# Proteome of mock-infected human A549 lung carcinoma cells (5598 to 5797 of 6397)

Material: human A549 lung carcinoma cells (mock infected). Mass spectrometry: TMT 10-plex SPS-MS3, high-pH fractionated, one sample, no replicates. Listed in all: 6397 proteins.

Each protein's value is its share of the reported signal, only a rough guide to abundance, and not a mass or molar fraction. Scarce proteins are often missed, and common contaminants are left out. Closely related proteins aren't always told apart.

| Rank | Gene | Description | Share (ppm) |
| --- | --- | --- | --- |
| 5598 | STEAP2 | Metalloreductase STEAP2 | 12 |
| 5599 | TK2 | Thymidine kinase 2, mitochondrial | 12 |
| 5600 | GLIPR2 | Golgi-associated plant pathogenesis-related protein 1 | 12 |
| 5601 | RAB43 | Ras-related protein Rab-43 | 12 |
| 5602 | RFX3 | Transcription factor RFX3 | 12 |
| 5603 | CEP120 | Centrosomal protein of 120 kDa | 12 |
| 5604 | DNAJB8 | DnaJ homolog subfamily B member 8 | 12 |
| 5605 | SLC9A1 | Sodium/hydrogen exchanger 1 | 12 |
| 5606 | LIN54 | Protein lin-54 homolog | 12 |
| 5607 | RGP1 | RAB6A-GEF complex partner protein 2 | 12 |
| 5608 | EPB41L5 | Band 4.1-like protein 5 | 12 |
| 5609 | TPP2 | Tripeptidyl-peptidase 2 | 12 |
| 5610 | AGAP1 | Arf-GAP with GTPase, ANK repeat and PH domain-containing protein 1 | 12 |
| 5611 | KLF3 | Krueppel-like factor 3 | 12 |
| 5612 | P2RY14 | P2Y purinoceptor 14 | 12 |
| 5613 | PRMT9 | Protein arginine N-methyltransferase 9 | 12 |
| 5614 | DYRK1B | Dual specificity tyrosine-phosphorylation-regulated kinase 1B | 12 |
| 5615 | APH1A | Gamma-secretase subunit APH-1A | 12 |
| 5616 | NGEF | Ephexin-1 | 12 |
| 5617 | CEP112 | Centrosomal protein of 112 kDa | 12 |
| 5618 | PDP1 | [Pyruvate dehydrogenase [acetyl-transferring]]-phosphatase 1, mitochondrial | 12 |
| 5619 | C1orf174 | UPF0688 protein C1orf174 | 12 |
| 5620 | PTPRG | Receptor-type tyrosine-protein phosphatase gamma | 12 |
| 5621 | MOB3A | MOB kinase activator 3A | 12 |
| 5622 | RAVER2 | Ribonucleoprotein PTB-binding 2 | 12 |
| 5623 | MRFAP1 | MORF4 family-associated protein 1 | 12 |
| 5624 | SLC5A3 | Sodium/myo-inositol cotransporter | 12 |
| 5625 | MPV17L2 | Mpv17-like protein 2 | 12 |
| 5626 | ABHD17B | Alpha/beta hydrolase domain-containing protein 17B | 12 |
| 5627 | MSL1 | Male-specific lethal 1 homolog | 12 |
| 5628 | AP1AR | AP-1 complex-associated regulatory protein | 12 |
| 5629 | JAM3 | Junctional adhesion molecule C | 12 |
| 5630 | CA9 | Carbonic anhydrase 9 | 12 |
| 5631 | ZNF621 | Zinc finger protein 621 | 12 |
| 5632 | RHBDD3 | Rhomboid domain-containing protein 3 | 12 |
| 5633 | CEP83 | Centrosomal protein of 83 kDa | 12 |
| 5634 | SURF2 | Surfeit locus protein 2 | 12 |
| 5635 | ALG8 | Dolichyl pyrophosphate Glc1Man9GlcNAc2 alpha-1,3-glucosyltransferase | 12 |
| 5636 | RNF7 | RING-box protein 2 | 12 |
| 5637 | ZMYM1 | Zinc finger MYM-type protein 1 | 12 |
| 5638 | NBPF11 | NBPF family member NBPF11 | 12 |
| 5639 | TMEM19 | Transmembrane protein 19 | 12 |
| 5640 | PTAR1 | Protein prenyltransferase alpha subunit repeat-containing protein 1 | 11 |
| 5641 | BTBD2 | BTB/POZ domain-containing protein 2 | 11 |
| 5642 | MEAF6 | Chromatin modification-related protein MEAF6 | 11 |
| 5643 | MRPL36 | Large ribosomal subunit protein bL36m | 11 |
| 5644 | ERRFI1 | ERBB receptor feedback inhibitor 1 | 11 |
| 5645 | ZNF385A | Zinc finger protein 385A | 11 |
| 5646 | GRK6 | G protein-coupled receptor kinase 6 | 11 |
| 5647 | ZNF561 | Zinc finger protein 561 | 11 |
| 5648 | L3MBTL3 | Lethal(3)malignant brain tumor-like protein 3 | 11 |
| 5649 | GPR89A | Golgi pH regulator A | 11 |
| 5650 | DOCK8 | Dedicator of cytokinesis protein 8 | 11 |
| 5651 | ZNF593 | Zinc finger protein 593 | 11 |
| 5652 | SPPL2B | Signal peptide peptidase-like 2B | 11 |
| 5653 | NMES1 | Normal mucosa of esophagus-specific gene 1 protein | 11 |
| 5654 | MAST2 | Microtubule-associated serine/threonine-protein kinase 2 | 11 |
| 5655 | TMEM186 | Transmembrane protein 186 | 11 |
| 5656 | TSC22D2 | TSC22 domain family protein 2 | 11 |
| 5657 | TNFRSF12A | Tumor necrosis factor receptor superfamily member 12A | 11 |
| 5658 | OGG1 | N-glycosylase/DNA lyase | 11 |
| 5659 | UGGT2 | UDP-glucose:glycoprotein glucosyltransferase 2 | 11 |
| 5660 | CLK3 | Dual specificity protein kinase CLK3 | 11 |
| 5661 | MAPK7 | Mitogen-activated protein kinase 7 | 11 |
| 5662 | NLRX1 | NLR family member X1 | 11 |
| 5663 | SH2B1 | SH2B adapter protein 1 | 11 |
| 5664 | SIGMAR1 | Sigma non-opioid intracellular receptor 1 | 11 |
| 5665 | EDARADD | Ectodysplasin-A receptor-associated adapter protein | 11 |
| 5666 | KLHL36 | Kelch-like protein 36 | 11 |
| 5667 | CNNM2 | Metal transporter CNNM2 | 11 |
| 5668 | LIX1L | LIX1-like protein | 11 |
| 5669 | LPCAT2 | Lysophosphatidylcholine acyltransferase 2 | 11 |
| 5670 | LAMTOR2 | Ragulator complex protein LAMTOR2 | 11 |
| 5671 | H6PD | GDH/6PGL endoplasmic bifunctional protein | 11 |
| 5672 | LTBP4 | Latent-transforming growth factor beta-binding protein 4 | 11 |
| 5673 | RNF216 | E3 ubiquitin-protein ligase RNF216 | 11 |
| 5674 | POP7 | Ribonuclease P protein subunit p20 | 11 |
| 5675 | TSPO | Translocator protein | 11 |
| 5676 | PLCD1 | 1-phosphatidylinositol 4,5-bisphosphate phosphodiesterase delta-1 | 11 |
| 5677 | CGNL1 | Cingulin-like protein 1 | 11 |
| 5678 | KIAA0753 | Protein moonraker | 11 |
| 5679 | TMEM237 | Transmembrane protein 237 | 11 |
| 5680 | TAPT1 | Transmembrane anterior posterior transformation protein 1 homolog | 11 |
| 5681 | SFXN2 | Sideroflexin-2 | 11 |
| 5682 | IGFBP2 | Insulin-like growth factor-binding protein 2 | 11 |
| 5683 | TGFBRAP1 | Transforming growth factor-beta receptor-associated protein 1 | 11 |
| 5684 | RBFA | Putative ribosome-binding factor A, mitochondrial | 11 |
| 5685 | EEF1AKMT2 | EEF1A lysine methyltransferase 2 | 11 |
| 5686 | ZER1 | Protein zer-1 homolog | 11 |
| 5687 | CHGB | Secretogranin-1 | 11 |
| 5688 | CENPO | Centromere protein O | 11 |
| 5689 | KAT14 | Cysteine-rich protein 2-binding protein | 11 |
| 5690 | ANKRD50 | Ankyrin repeat domain-containing protein 50 | 11 |
| 5691 | PDSS1 | All trans-polyprenyl-diphosphate synthase PDSS1 | 11 |
| 5692 | BBS7 | BBSome complex member BBS7 | 11 |
| 5693 | MAFK | Transcription factor MafK | 11 |
| 5694 | GDPGP1 | GDP-D-glucose phosphorylase 1 | 11 |
| 5695 | PTPN3 | Tyrosine-protein phosphatase non-receptor type 3 | 11 |
| 5696 | TMCC1 | Transmembrane and coiled-coil domains protein 1 | 11 |
| 5697 | TADA3 | Transcriptional adapter 3 | 11 |
| 5698 | FDX1 | Adrenodoxin, mitochondrial | 11 |
| 5699 | ADSS1 | Adenylosuccinate synthetase isozyme 1 | 11 |
| 5700 | GTF3A | Transcription factor IIIA | 11 |
| 5701 | NXT1 | NTF2-related export protein 1 | 11 |
| 5702 | EBAG9 | Receptor-binding cancer antigen expressed on SiSo cells | 11 |
| 5703 | NDUFAF1 | Complex I intermediate-associated protein 30, mitochondrial | 11 |
| 5704 | YIF1B | Protein YIF1B | 11 |
| 5705 | PHLDA3 | Pleckstrin homology-like domain family A member 3 | 11 |
| 5706 | CDC6 | Cell division control protein 6 homolog | 11 |
| 5707 | CROCC | Rootletin | 11 |
| 5708 | CMTR2 | Cap-specific mRNA (nucleoside-2'-O-)-methyltransferase 2 | 11 |
| 5709 | SZT2 | KICSTOR complex protein SZT2 | 11 |
| 5710 | ELL | RNA polymerase II elongation factor ELL | 11 |
| 5711 | RBM15B | Putative RNA-binding protein 15B | 11 |
| 5712 | RAB6B | Ras-related protein Rab-6B | 11 |
| 5713 | RIGI | Antiviral innate immune response receptor RIG-I | 11 |
| 5714 | IQSEC2 | IQ motif and SEC7 domain-containing protein 2 | 11 |
| 5715 | DNAJC12 | DnaJ homolog subfamily C member 12 | 11 |
| 5716 | NHS | Actin remodeling regulator NHS | 11 |
| 5717 | OSBPL1A | Oxysterol-binding protein-related protein 1 | 11 |
| 5718 | DEPDC7 | DEP domain-containing protein 7 | 11 |
| 5719 | ALPK1 | Alpha-protein kinase 1 | 11 |
| 5720 | PPP1R3D | Protein phosphatase 1 regulatory subunit 3D | 10 |
| 5721 | ENTPD5 | Nucleoside diphosphate phosphatase ENTPD5 | 10 |
| 5722 | PASK | PAS domain-containing serine/threonine-protein kinase | 10 |
| 5723 | TLCD3A | TLC domain-containing protein 3A | 10 |
| 5724 | ZFP36L2 | mRNA decay activator protein ZFP36L2 | 10 |
| 5725 | SHPK | Sedoheptulokinase | 10 |
| 5726 | CLUH | Clustered mitochondria protein homolog | 10 |
| 5727 | FDX2 | Ferredoxin-2, mitochondrial | 10 |
| 5728 | CABLES1 | CDK5 and ABL1 enzyme substrate 1 | 10 |
| 5729 | DCAF5 | DDB1- and CUL4-associated factor 5 | 10 |
| 5730 | NRBF2 | Nuclear receptor-binding factor 2 | 10 |
| 5731 | FIZ1 | Flt3-interacting zinc finger protein 1 | 10 |
| 5732 | RXRA | Retinoic acid receptor RXR-alpha | 10 |
| 5733 | TTL | Tubulin--tyrosine ligase | 10 |
| 5734 | TMEM177 | Transmembrane protein 177 | 10 |
| 5735 | NFIA | Nuclear factor 1 A-type | 10 |
| 5736 | CFAP418 | Cilia- and flagella-associated protein 418 | 10 |
| 5737 | SOCS6 | Suppressor of cytokine signaling 6 | 10 |
| 5738 | LAMA3 | Laminin subunit alpha-3 | 10 |
| 5739 | ZKSCAN1 | Zinc finger protein with KRAB and SCAN domains 1 | 10 |
| 5740 | YIPF6 | Protein YIPF6 | 10 |
| 5741 | EIF1B | Eukaryotic translation initiation factor 1b | 10 |
| 5742 | BLOC1S3 | Biogenesis of lysosome-related organelles complex 1 subunit 3 | 10 |
| 5743 | YOD1 | Ubiquitin thioesterase OTU1 | 10 |
| 5744 | CD320 | CD320 antigen | 10 |
| 5745 | DOP1B | Protein DOP1B | 10 |
| 5746 | POM121 | Nuclear envelope pore membrane protein POM 121 | 10 |
| 5747 | POGLUT2 | Protein O-glucosyltransferase 2 | 10 |
| 5748 | MUC13 | Mucin-13 | 10 |
| 5749 | ALG12 | Dol-P-Man:Man(7)GlcNAc(2)-PP-Dol alpha-1,6-mannosyltransferase | 10 |
| 5750 | ZFYVE27 | Protrudin | 10 |
| 5751 | F8A1 | 40-kDa huntingtin-associated protein | 10 |
| 5752 | LPIN3 | Phosphatidate phosphatase LPIN3 | 10 |
| 5753 | SENP8 | Sentrin-specific protease 8 | 10 |
| 5754 | KDR | Vascular endothelial growth factor receptor 2 | 10 |
| 5755 | EPHA4 | Ephrin type-A receptor 4 | 10 |
| 5756 | IL1R1 | Interleukin-1 receptor type 1 | 10 |
| 5757 | KDM5B | Lysine-specific demethylase 5B | 10 |
| 5758 | AZI2 | 5-azacytidine-induced protein 2 | 10 |
| 5759 | FAM174A | Membrane protein FAM174A | 10 |
| 5760 | IFI35 | Interferon-induced 35 kDa protein | 10 |
| 5761 | ZNF415 | Zinc finger protein 415 | 10 |
| 5762 | CDKL5 | Cyclin-dependent kinase-like 5 | 10 |
| 5763 | MRS2 | Magnesium transporter MRS2 homolog, mitochondrial | 10 |
| 5764 | SBF2 | Myotubularin-related protein 13 | 10 |
| 5765 | TMEM181 | Transmembrane protein 181 | 10 |
| 5766 | NKAPD1 | Uncharacterized protein NKAPD1 | 10 |
| 5767 | NDUFAF6 | NADH dehydrogenase (ubiquinone) complex I, assembly factor 6 | 10 |
| 5768 | SCLT1 | Sodium channel and clathrin linker 1 | 10 |
| 5769 | CCNC | Cyclin-C | 10 |
| 5770 | SP4 | Transcription factor Sp4 | 9.9 |
| 5771 | DYM | Dymeclin | 9.9 |
| 5772 | TAF3 | Transcription initiation factor TFIID subunit 3 | 9.9 |
| 5773 | NAXD | ATP-dependent (S)-NAD(P)H-hydrate dehydratase | 9.9 |
| 5774 | TAF1C | TATA box-binding protein-associated factor RNA polymerase I subunit C | 9.9 |
| 5775 | PRDM2 | PR domain zinc finger protein 2 | 9.9 |
| 5776 | AGA | N(4)-(beta-N-acetylglucosaminyl)-L-asparaginase | 9.9 |
| 5777 | NDOR1 | NADPH-dependent diflavin oxidoreductase 1 | 9.9 |
| 5778 | UBE2E2 | Ubiquitin-conjugating enzyme E2 E2 | 9.8 |
| 5779 | OSBP2 | Oxysterol-binding protein 2 | 9.8 |
| 5780 | NOTCH1 | Neurogenic locus notch homolog protein 1 | 9.8 |
| 5781 | UAP1 | UDP-N-acetylhexosamine pyrophosphorylase | 9.8 |
| 5782 | TMOD2 | Tropomodulin-2 | 9.8 |
| 5783 | PEAK1 | Inactive tyrosine-protein kinase PEAK1 | 9.8 |
| 5784 | SRR | Serine racemase | 9.8 |
| 5785 | ADGRG2 | Adhesion G-protein coupled receptor G2 | 9.8 |
| 5786 | C3orf33 | Protein C3orf33 | 9.6 |
| 5787 | ZNF480 | Zinc finger protein 480 | 9.6 |
| 5788 | SLC26A11 | Sodium-independent sulfate anion transporter | 9.6 |
| 5789 | FERRY3 | Ferry endosomal RAB5 effector complex subunit 3 | 9.6 |
| 5790 | HDDC3 | Guanosine-3',5'-bis(diphosphate) 3'-pyrophosphohydrolase MESH1 | 9.6 |
| 5791 | MIS18BP1 | Mis18-binding protein 1 | 9.6 |
| 5792 | FAM135A | Protein FAM135A | 9.6 |
| 5793 | UBE3D | E3 ubiquitin-protein ligase E3D | 9.6 |
| 5794 | H2AJ | Histone H2A.J | 9.6 |
| 5795 | BBC3 | Bcl-2-binding component 3, isoforms 1/2 | 9.6 |
| 5796 | AMDHD2 | N-acetylglucosamine-6-phosphate deacetylase | 9.6 |
| 5797 | SAPCD2 | Suppressor APC domain-containing protein 2 | 9.6 |